## Rhodotorula toruloides Uncharacterized protein (RHTO_01434)

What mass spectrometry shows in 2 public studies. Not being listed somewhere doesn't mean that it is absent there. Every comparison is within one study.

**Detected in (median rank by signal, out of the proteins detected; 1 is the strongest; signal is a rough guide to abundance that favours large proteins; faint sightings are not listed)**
cultured cells — no. 490 of 2600 (2 studies, 280 to 700)

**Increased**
Rhodotorula toruloides cells grown on xylose in batch bioreactors | 120 h stationary phase vs 48 h exponential phase | 2.9x (n=3)
Rhodotorula toruloides cells grown on xylose in batch bioreactors | 168 h late stationary phase vs 48 h exponential phase | 4.6x (n=3)
Rhodotorula toruloides CCT 7815 cells grown in batch bioreactors in chemically defined mineral medium | nitrogen-limited phase vs exponential phase, on xylose | 49x (n=2)

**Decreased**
Rhodotorula toruloides CCT 7815 cells grown in batch bioreactors in chemically defined mineral medium | xylose vs glucose as carbon source, exponential phase | 9.6x (n=2)